## OPG002, Truncated CrmB protein in Vaccinia virus

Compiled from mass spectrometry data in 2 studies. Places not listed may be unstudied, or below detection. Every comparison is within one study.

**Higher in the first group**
* vaccinia virus 6 h vs 18 h mock [human HFFF-TERT fibroblasts]: 3.9x (n=3)
* vaccinia virus 8 h vs 18 h mock [human HFFF-TERT fibroblasts]: 10x (n=3)
* vaccinia virus 12 h vs 18 h mock [human HFFF-TERT fibroblasts]: 18x (n=3)
* vaccinia virus 18 h vs 18 h mock [human HFFF-TERT fibroblasts]: 36x (n=3)
* vvDD-IL15 vaccinia virus infection vs mock [human PANC-1 pancreatic carcinoma cells]: 6.1x (n=4)
* vvDD-IL2 vaccinia virus infection vs mock [human PANC-1 pancreatic carcinoma cells]: 5.9x (n=4)

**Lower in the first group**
* MG132 (from 2 h after infection) vs no MG132, in vaccinia virus infection at 12 h [human HFFF-TERT fibroblasts]: 4.1x (n=3)